**Disp2 – Protein dispatched homolog 2, Rattus norvegicus [D3ZBZ6]**

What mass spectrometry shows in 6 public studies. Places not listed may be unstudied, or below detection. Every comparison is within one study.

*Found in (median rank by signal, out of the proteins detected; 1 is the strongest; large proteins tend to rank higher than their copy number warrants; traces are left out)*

- cultured neuronal cells  #3100 of 6300 (1 study)
- hippocampus  #4300 of 8000 (3 studies, 3900 to 4700)
- INS-1E cells  #5400 of 10000 (1 study)

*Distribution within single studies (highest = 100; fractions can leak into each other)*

- fractions of INS-1E cells: membranes 100, nucleus 63, whole 43, cytoplasm 7

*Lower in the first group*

- thapsigargin 200 nM (4 h) vs untreated — rat INS-1E insulinoma cells — 2.5x (n=2)
- thapsigargin 200 nM (16 h) vs untreated — rat INS-1E insulinoma cells — 2.8x (n=2)
- thapsigargin 200 nM (24 h) vs untreated — rat INS-1E insulinoma cells — 2.6x (n=2)

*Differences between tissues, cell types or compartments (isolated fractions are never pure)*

- cytoplasm vs total lysate — Rattus norvegicus INS-1E cells — 9x lower (n=3)
- membrane fraction vs total lysate — Rattus norvegicus INS-1E cells — 1.9x higher (n=3)